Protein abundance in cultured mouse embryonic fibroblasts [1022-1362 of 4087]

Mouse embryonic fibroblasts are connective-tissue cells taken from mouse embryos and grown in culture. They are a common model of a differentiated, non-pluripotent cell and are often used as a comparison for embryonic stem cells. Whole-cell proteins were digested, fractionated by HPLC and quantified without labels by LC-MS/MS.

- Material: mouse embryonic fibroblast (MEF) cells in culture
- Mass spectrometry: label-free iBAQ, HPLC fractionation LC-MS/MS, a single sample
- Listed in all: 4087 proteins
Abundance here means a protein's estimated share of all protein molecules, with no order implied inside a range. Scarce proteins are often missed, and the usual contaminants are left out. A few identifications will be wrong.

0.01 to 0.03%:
symbol	description
Abcf1	ATP-binding cassette sub-family F member 1
Abhd12	Lysophosphatidylserine lipase ABHD12
Acbd3	Golgi resident protein GCP60
Acly	ATP-citrate synthase
Acot7	Cytosolic acyl coenzyme A thioester hydrolase
Actr1a	Alpha-centractin
Agps	Alkyldihydroxyacetonephosphate synthase, peroxisomal
Aimp2	Aminoacyl tRNA synthase complex-interacting multifunctional protein 2
Ak3	GTP:AMP phosphotransferase AK3, mitochondrial
Aldh3a2	Aldehyde dehydrogenase family 3 member A2
Aldh4a1	Delta-1-pyrroline-5-carboxylate dehydrogenase, mitochondrial
Arhgap1	Rho GTPase-activating protein 1
Arhgdib	Rho GDP-dissociation inhibitor 2
Arpc5l	Actin-related protein 2/3 complex subunit 5-like protein
Asah1	Acid ceramidase
Atox1	Copper transport protein ATOX1
Atp13a1	Endoplasmic reticulum transmembrane helix translocase
Atp2b1	Plasma membrane calcium-transporting ATPase 1
Atp6v1e1	V-type proton ATPase subunit E 1
Atxn2l	Ataxin-2-like protein
B2m	Beta-2-microglobulin
Bag3	BAG family molecular chaperone regulator 3
Bckdhb	2-oxoisovalerate dehydrogenase subunit beta, mitochondrial
Bet1l	BET1-like protein
Brix1	Ribosome biogenesis protein BRX1 homolog
Camk2g	Calcium/calmodulin-dependent protein kinase type II subunit gamma
Capg	Macrophage-capping protein
Cdc37	Hsp90 co-chaperone Cdc37
Cdk1	Cyclin-dependent kinase 1
Cfl2	Cofilin-2
Cks1b	Cyclin-dependent kinases regulatory subunit 1
Clpp	ATP-dependent Clp protease proteolytic subunit, mitochondrial
Col6a2	Collagen alpha-2(VI) chain
Coq9	Ubiquinone biosynthesis protein COQ9, mitochondrial
Cthrc1	Collagen triple helix repeat-containing protein 1
Cxcl12	Stromal cell-derived factor 1
Denr	Density-regulated protein
Dhrs4	Dehydrogenase/reductase SDR family member 4
Dkc1	H/ACA ribonucleoprotein complex subunit DKC1
Dnajc5	DnaJ homolog subfamily C member 5
Dpm1	Dolichol-phosphate mannosyltransferase subunit 1
Drg1	Developmentally-regulated GTP-binding protein 1
Dync1li2	Cytoplasmic dynein 1 light intermediate chain 2
Eci2	Enoyl-CoA delta isomerase 2
Eif2a	Eukaryotic translation initiation factor 2A
Eif2ak2	Interferon-induced, double-stranded RNA-activated protein kinase
Eif5	Eukaryotic translation initiation factor 5
Emc1	ER membrane protein complex subunit 1
Erlec1	Endoplasmic reticulum lectin 1
F3	Tissue factor
Fads1	Acyl-CoA (8-3)-desaturase
FAM120A	Constitutive coactivator of PPAR-gamma-like protein 1
Fam98a	Protein FAM98A
Farsb	Phenylalanine--tRNA ligase beta subunit
Fas	Tumor necrosis factor receptor superfamily member 6
Fasn	Fatty acid synthase
Fblim1	Filamin-binding LIM protein 1
Fbln2	Fibulin-2
Fis1	Mitochondrial fission 1 protein
Fmr1	Fragile X messenger ribonucleoprotein 1
Fndc3b	Fibronectin type III domain-containing protein 3B
Fubp1	Far upstream element-binding protein 1
Gaa	Lysosomal alpha-glucosidase
Galnt2	Polypeptide N-acetylgalactosaminyltransferase 2
Gba1	Lysosomal acid glucosylceramidase
Glrx3	Glutaredoxin-3
Gmnn	Geminin
Gng2	Guanine nucleotide-binding protein G(I)/G(S)/G(O) subunit gamma-2
Golt1b	Vesicle transport protein GOT1B
Gorasp2	Golgi reassembly-stacking protein 2
Grb10	Growth factor receptor-bound protein 10
Gspt1	Eukaryotic peptide chain release factor GTP-binding subunit ERF3A
Gypc	Glycophorin-C
H2-K1	H-2 class I histocompatibility antigen, K-B alpha chain
Hibch	3-hydroxyisobutyryl-CoA hydrolase, mitochondrial
Hsd17b11	Estradiol 17-beta-dehydrogenase 11
Hypk	Huntingtin-interacting protein K
Ifit1	Antiviral innate immune response effector IFIT1
Ilf3	Interleukin enhancer-binding factor 3
Ipo5	Importin-5
Irgm1	Immunity-related GTPase family M protein 1
Itga11	Integrin alpha-11
Itgav	Integrin alpha-V
Itm2c	Integral membrane protein 2C
Jpt2	Jupiter microtubule associated homolog 2
Kars1	Lysine--tRNA ligase
Kpna4	Importin subunit alpha-3
Lamtor2	Ragulator complex protein LAMTOR2
Lgals9	Galectin-9
Lmf2	Lipase maturation factor 2
Lsm12	Protein LSM12
Lsm3	U6 snRNA-associated Sm-like protein LSm3
Lsm8	U6 snRNA-associated Sm-like protein LSm8
Ly6a	Lymphocyte antigen 6A-2/6E-1
Marcksl1	MARCKS-related protein
Mcts1	Malignant T-cell-amplified sequence 1
Me2	NAD-dependent malic enzyme, mitochondrial
Mogs	Mannosyl-oligosaccharide glucosidase
Mrps17	Small ribosomal subunit protein uS17m
Mrps34	Small ribosomal subunit protein mS34
Mxra7	Matrix-remodeling-associated protein 7
Myo1b	Unconventional myosin-Ib
Naxe	NAD(P)H-hydrate epimerase
Ncstn	Nicastrin
Ndufb3	NADH dehydrogenase [ubiquinone] 1 beta subcomplex subunit 3
Ndufb6	NADH dehydrogenase [ubiquinone] 1 beta subcomplex subunit 6
Nip7	60S ribosome subunit biogenesis protein NIP7 homolog
Nipsnap3b	Protein NipSnap homolog 3B
Nop2	28S rRNA (cytosine-C(5))-methyltransferase
P3h4	Endoplasmic reticulum protein SC65
Park7	Parkinson disease protein 7 homolog
Pbxip1	Pre-B-cell leukemia transcription factor-interacting protein 1
Pc	Pyruvate carboxylase, mitochondrial
Pcna	Proliferating cell nuclear antigen
Pdcd6ip	Programmed cell death 6-interacting protein
Phf5a	PHD finger-like domain-containing protein 5A
Pi4k2a	Phosphatidylinositol 4-kinase type 2-alpha
Plod2	Procollagen-lysine,2-oxoglutarate 5-dioxygenase 2
Plscr3	Phospholipid scramblase 3
Pmpca	Mitochondrial-processing peptidase subunit alpha
Pmpcb	Mitochondrial-processing peptidase subunit beta
Pofut2	GDP-fucose protein O-fucosyltransferase 2
Prdx6	Peroxiredoxin-6
Preb	Guanine nucleotide-exchange factor SEC12
Prkaca	cAMP-dependent protein kinase catalytic subunit alpha
Psmb5	Proteasome subunit beta type-5
Psmd13	26S proteasome non-ATPase regulatory subunit 13
Psmd3	26S proteasome non-ATPase regulatory subunit 3
Psmd6	26S proteasome non-ATPase regulatory subunit 6
Pspc1	Paraspeckle component 1
Ptrh1	Probable peptidyl-tRNA hydrolase
Pym1	Partner of Y14 and mago
Rab9a	Ras-related protein Rab-9A
Rai14	Ankycorbin
Rala	Ras-related protein Ral-A
Rangap1	Ran GTPase-activating protein 1
Rars1	Arginine--tRNA ligase, cytoplasmic
Rbm14	RNA-binding protein 14
Rbms2	RNA-binding motif, single-stranded-interacting protein 2
Rdx	Radixin
Rhob	Rho-related GTP-binding protein RhoB
Sacm1l	Phosphatidylinositol-3-phosphatase SAC1
Samm50	Sorting and assembly machinery component 50 homolog
Sap18	Histone deacetylase complex subunit SAP18
Sbds	Ribosome maturation protein SBDS
Scarb2	Lysosome membrane protein 2
Scfd1	Sec1 family domain-containing protein 1
Sdf2l1	Stromal cell-derived factor 2-like protein 1
Sec62	Translocation protein SEC62
Sf3a1	Splicing factor 3A subunit 1
Sf3a2	Splicing factor 3A subunit 2
Sf3a3	Splicing factor 3A subunit 3
Sf3b1	Splicing factor 3B subunit 1
Sf3b3	Splicing factor 3B subunit 3
Sf3b6	Splicing factor 3B subunit 6
Sh3gl1	Endophilin-A2
Skic8	Superkiller complex protein 8
Slc25a20	Mitochondrial carnitine/acylcarnitine carrier protein
Snrpb2	U2 small nuclear ribonucleoprotein B''
Snx12	Sorting nexin-12
Sqor	Sulfide:quinone oxidoreductase, mitochondrial
Srp54	Signal recognition particle subunit SRP54
Srp68	Signal recognition particle subunit SRP68
Srpra	Signal recognition particle receptor subunit alpha
Srsf2	Serine/arginine-rich splicing factor 2
Sting1	Stimulator of interferon genes protein
Stom	Stomatin
Stt3b	Dolichyl-diphosphooligosaccharide--protein glycosyltransferase subunit STT3B
Tapbp	Tapasin
Tbl2	Transducin beta-like protein 2
Tgfb1i1	Transforming growth factor beta-1-induced transcript 1 protein
Tmem11	Transmembrane protein 11, mitochondrial
Trim25	E3 ubiquitin/ISG15 ligase TRIM25
Tsfm	Elongation factor Ts, mitochondrial
Txn2	Thioredoxin, mitochondrial
Uba1	Ubiquitin-like modifier-activating enzyme 1
Ubl5	Ubiquitin-like protein 5
Uso1	General vesicular transport factor p115
Zc3h15	Zinc finger CCCH domain-containing protein 15

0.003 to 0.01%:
gene	protein_name
Acat2	Acetyl-CoA acetyltransferase, cytosolic
Actl6a	Actin-like protein 6A
Agfg1	Arf-GAP domain and FG repeat-containing protein 1
Aldh7a1	Alpha-aminoadipic semialdehyde dehydrogenase
Alg2	Alpha-1,3/1,6-mannosyltransferase ALG2
Ano10	Anoctamin-10
Anp32a	Acidic leucine-rich nuclear phosphoprotein 32 family member A
Anp32b	Acidic leucine-rich nuclear phosphoprotein 32 family member B
Anxa3	Annexin A3
Api5	Apoptosis inhibitor 5
Arfgap1	ADP-ribosylation factor GTPase-activating protein 1
Atp1b1	Sodium/potassium-transporting ATPase subunit beta-1
Atp5mk	ATP synthase F(0) complex subunit k, mitochondrial
Atp6v0a1	V-type proton ATPase 116 kDa subunit a 1
Bax	Apoptosis regulator BAX
Bclaf1	Bcl-2-associated transcription factor 1
Bphl	Serine hydrolase BPHL
Bpnt2	Golgi-resident adenosine 3',5'-bisphosphate 3'-phosphatase
Bsg	Basigin
Ccn2	CCN family member 2
Cdipt	CDP-diacylglycerol--inositol 3-phosphatidyltransferase
Celf1	CUGBP Elav-like family member 1
Chd4	Chromodomain-helicase-DNA-binding protein 4
Chmp4b	Charged multivesicular body protein 4b
Cisd2	CDGSH iron-sulfur domain-containing protein 2
Clint1	Clathrin interactor 1
Clptm1	Putative lipid scramblase CLPTM1
Cmc1	COX assembly mitochondrial protein homolog
Coa3	Cytochrome c oxidase assembly factor 3 homolog, mitochondrial
Csde1	Cold shock domain-containing protein E1
Cyp20a1	Cytochrome P450 20A1
Dbnl	Drebrin-like protein
Ddah1	N(G),N(G)-dimethylarginine dimethylaminohydrolase 1
Ddrgk1	DDRGK domain-containing protein 1
Dnaja2	DnaJ homolog subfamily A member 2
Dnajc25	DnaJ homolog subfamily C member 25
Ebna1bp2	Probable rRNA-processing protein EBP2
Edc4	Enhancer of mRNA-decapping protein 4
Eif3j2	Eukaryotic translation initiation factor 3 subunit J-B
Eif4b	Eukaryotic translation initiation factor 4B
Enah	Protein enabled homolog
Eral1	GTPase Era, mitochondrial
Ergic3	Endoplasmic reticulum-Golgi intermediate compartment protein 3
Fabp5	Fatty acid-binding protein 5
Fam114a1	Protein Noxp20
Far1	Fatty acyl-CoA reductase 1
Fkbp8	Peptidyl-prolyl cis-trans isomerase FKBP8
Fth1	Ferritin heavy chain
Get3	ATPase GET3
Glrx2	Glutaredoxin-2, mitochondrial
Gpx4	Phospholipid hydroperoxide glutathione peroxidase GPX4
Gsto1	Glutathione S-transferase omega-1
Hexb	Beta-hexosaminidase subunit beta
Hmgb3	High mobility group protein B3
Hnrnpll	Heterogeneous nuclear ribonucleoprotein L-like
Hsd17b7	3-keto-steroid reductase/17-beta-hydroxysteroid dehydrogenase 7
Hspb1	Heat shock protein beta-1
Iars1	Isoleucine--tRNA ligase, cytoplasmic
Igf2bp1	Insulin-like growth factor 2 mRNA-binding protein 1
Il6st	Interleukin-6 receptor subunit beta
Impact	Protein IMPACT
Kank2	KN motif and ankyrin repeat domain-containing protein 2
Kif5b	Kinesin-1 heavy chain
Ktn1	Kinectin
Lamc1	Laminin subunit gamma-1
Laptm4a	Lysosomal-associated transmembrane protein 4A
Letm1	Mitochondrial proton/calcium exchanger protein
Lgmn	Legumain
Lsm2	U6 snRNA-associated Sm-like protein LSm2
Magt1	Dolichyl-diphosphooligosaccharide--protein glycosyltransferase subunit MAGT1
Mecr	Enoyl-[acyl-carrier-protein] reductase, mitochondrial
Mgat1	Alpha-1,3-mannosyl-glycoprotein 2-beta-N-acetylglucosaminyltransferase
Mgp	Matrix Gla protein
Mpc2	Mitochondrial pyruvate carrier 2
Mpst	3-mercaptopyruvate sulfurtransferase
Mrpl23	Large ribosomal subunit protein uL23m
Mrpl24	Large ribosomal subunit protein uL24m
Mrps25	Small ribosomal subunit protein mS25
Mrps35	Small ribosomal subunit protein mS35
Mrps7	Small ribosomal subunit protein uS7m
Mt1	Metallothionein-1
Mtch1	Mitochondrial carrier homolog 1
Mycbp	c-Myc-binding protein
Myh11	Myosin-11
Naa50	N-alpha-acetyltransferase 50
Naxd	ATP-dependent (S)-NAD(P)H-hydrate dehydratase
Nectin2	Nectin-2
Nenf	Neudesin
Nfu1	NFU1 iron-sulfur cluster scaffold homolog, mitochondrial
Nhp2	H/ACA ribonucleoprotein complex subunit 2
Nln	Neurolysin, mitochondrial
Nsf	Vesicle-fusing ATPase
Pafah1b1	Platelet-activating factor acetylhydrolase IB subunit beta
Pgam5	Serine/threonine-protein phosphatase PGAM5, mitochondrial
Pgd	6-phosphogluconate dehydrogenase, decarboxylating
Pin4	Peptidyl-prolyl cis-trans isomerase NIMA-interacting 4
Plbd2	Putative phospholipase B-like 2
Plxnb2	Plexin-B2
Pon2	Serum paraoxonase/arylesterase 2
Ppfibp1	Liprin-beta-1
Prkra	Interferon-inducible double-stranded RNA-dependent protein kinase activator A
Prps1	Ribose-phosphate pyrophosphokinase 1
Psip1	PC4 and SFRS1-interacting protein
Psmb3	Proteasome subunit beta type-3
Psmd1	26S proteasome non-ATPase regulatory subunit 1
Psmd12	26S proteasome non-ATPase regulatory subunit 12
Psmd8	26S proteasome non-ATPase regulatory subunit 8
Ptges3	Prostaglandin E synthase 3
Ptgr3	Prostaglandin reductase-3
Ptn	Pleiotrophin
Puf60	Poly(U)-binding-splicing factor PUF60
Purb	Transcriptional regulator protein Pur-beta
Qars1	Glutamine--tRNA ligase
Rab34	Ras-related protein Rab-34
Rab5a	Ras-related protein Rab-5A
Rab5b	Ras-related protein Rab-5B
Rap2c	Ras-related protein Rap-2c
Rbm39	RNA-binding protein 39
Ripk3	Receptor-interacting serine/threonine-protein kinase 3
Rnps1	RNA-binding protein with serine-rich domain 1
Ruvbl2	RuvB-like 2
Scpep1	Retinoid-inducible serine carboxypeptidase
Sel1l	Protein sel-1 homolog 1
Sf3b4	Splicing factor 3B subunit 4
Smap	Small acidic protein
Smarca5	SWI/SNF-related matrix-associated actin-dependent regulator of chromatin subfamily A member 5
Smu1	WD40 repeat-containing protein SMU1
Snx9	Sorting nexin-9
Soat1	Sterol O-acyltransferase 1
Spryd4	SPRY domain-containing protein 4
Sptlc1	Serine palmitoyltransferase 1
Sri	Sorcin
Srp19	Signal recognition particle 19 kDa protein
Srp9	Signal recognition particle 9 kDa protein
Stx7	Syntaxin-7
Sub1	Activated RNA polymerase II transcriptional coactivator p15
Sumf2	Inactive C-alpha-formylglycine-generating enzyme 2
Tcea1	Transcription elongation factor A protein 1
Tes	Testin
Thrap3	Thyroid hormone receptor-associated protein 3
Tial1	Nucleolysin TIAR
Timm23	Mitochondrial import inner membrane translocase subunit Tim23
Timm8b	Mitochondrial import inner membrane translocase subunit Tim8 B
Tmed1	Transmembrane emp24 domain-containing protein 1
Tmem167a	Protein kish-A
Tmem263	Transmembrane protein 263
Tmod3	Tropomodulin-3
Tmtc3	Protein O-mannosyl-transferase TMTC3
Top1	DNA topoisomerase 1
Tspan6	Tetraspanin-6
Tuba1b	Tubulin alpha-1B chain
Twf1	Twinfilin-1
Txlna	Alpha-taxilin
Txnrd1	Thioredoxin reductase 1, cytoplasmic
Ube2v1	Ubiquitin-conjugating enzyme E2 variant 1
Ugt1a7	UDP-glucuronosyltransferase 1A7
Uqcr10	Cytochrome b-c1 complex subunit 9
Use1	Vesicle transport protein USE1
Vcam1	Vascular cell adhesion protein 1
Vti1b	Vesicle transport through interaction with t-SNAREs homolog 1B
Xlr3b	X-linked lymphocyte-regulated protein 3B
Znf207	BUB3-interacting and GLEBS motif-containing protein ZNF207